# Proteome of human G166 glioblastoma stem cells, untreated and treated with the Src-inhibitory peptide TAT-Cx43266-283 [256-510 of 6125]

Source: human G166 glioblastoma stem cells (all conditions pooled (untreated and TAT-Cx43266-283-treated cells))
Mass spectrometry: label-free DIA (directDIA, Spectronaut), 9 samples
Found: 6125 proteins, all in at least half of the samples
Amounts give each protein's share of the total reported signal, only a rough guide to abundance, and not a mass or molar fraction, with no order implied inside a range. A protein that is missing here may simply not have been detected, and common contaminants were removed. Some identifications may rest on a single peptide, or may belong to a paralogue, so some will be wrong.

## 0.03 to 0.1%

ABCE1
ACADM
ACAT1
ACO2
ACSL3
ACTR3
AKR1A1
ALDH3A1
ANXA11
ANXA7
AP2S1
APEH
APEX1
ARHGDIA
ARL3
ASB15
ATOX1
ATP5MF
BAG2
BANF1
BCAP31
BDH1
BUB3
C1QBP
CAPNS1
CAPZA1
CAV1
CBX3
CD44
CD59
CNDP2
CNPY2
COPA
COTL1
COX4I1
COX5A
COX6B1
COX7A2
CPSF2
CSRP2
CSTB
CTPS1
CTSB
CTSC
CYB5B
CYB5R3
CYC1
DCXR
DDX1
DDX23
DDX39B
DDX6
DECR1
DHCR7
DNAJC16
DOK3
DPYSL3
DYNC1I2
EDF1
EFHD2
EIF2S2
EIF2S3
EIF3G
EIF4A1
EIF5
EPRS1
ERP44
ESYT1
ETFA
EWSR1
FABP7
FEN1
FKBP3
FKBP4
GANAB
GOT2
GRHPR
H2AC4/H2AC25/H2AC6
HADHA
HBS1L
HNRNPA0
HNRNPA3
HNRNPF
HNRNPUL2
HPS3
HSD17B10
HSD17B12
HSD17B4
HSP90AA4P
IDH1
IL18R1
IQGAP1
ITGA3
KIF5B
KRT18
KRT8
LAMP1
LMAN1
LMAN2
LMNB2
LRPPRC
LSM8
MAGOHB
MAPK1IP1L
MAPRE1
MARCKS
MATR3
MCM2
MCM3
MCM5
MCM6
MOGS
MPDU1
MRTO4
MT-ATP6
MTCH2
NACA
NANS
NAP1L4
NEDD8
NNT
NOP58
NQO1
NSDHL
NUDC
OCIAD2
PABPN1
PAFAH1B2
PAFAH1B3
PCMT1
PDAP1
PDLIM4
PFDN1
PFDN2
PGLS
PGRMC2
PHB2
PKD1L3
PLD3
PLP2
POR
PPP1CB
PPP2R1A
PRAF2
PRKAR2A
PRKCSH
PRPF19
PRPF8
PSAP
PSMA2
PSMA3
PSMB4
PSMB6
PSMB8
PSMB9
PSMC3
PSMD8
PSPH
PTGR1
PYGL
RAB10
RAB11B
RAB18
RAB7A
RALY
RANBP1
RBBP7
RCC1
RCC2
RER1
RPL10
RPL11
RPL13
RPL18
RPL18A
RPL23A
RPL28
RPL36
RPL36A/RPL36AL
RPL8
RPL9
RPS10
RPS17
RPS21
RPS23
RPS6
RRM1
RUVBL2
S100A13
SARS1
SCCPDH
SEC22B
SEC61B
SEPTIN2
SERPINB6
SF3B1
SF3B2
SF3B3
SH3BGRL3
SLC2A1
SLC67A1
SND1
SNRPA1
SNRPB/SNRPN
SNRPD1
SNU13
SPPL2A
SRM
SRSF2
SRSF3
SRSF7
SRSF9
SSR1
STT3B
SURF4
SYN1
SYNGR2
SYPL1
TAPBP
TBCA
TFRC
TIMM13
TIMM9
TLN1
TMED10
TMEM33
TMPO
TMX1
TOMM34
TOP2A
TPM4
TRAP1
TSN
TUBA1C
TUBB2A
TXN
TXNDC17
TXNL1
U2AF2
UBE2I
UBE2M
UBE2V2
UBE2Z
UPP1
UQCRC2
USP5
VARS1
VAT1
VMA21
WDR1
XRCC6
YBX1
YTHDF2
YWHAB
YWHAH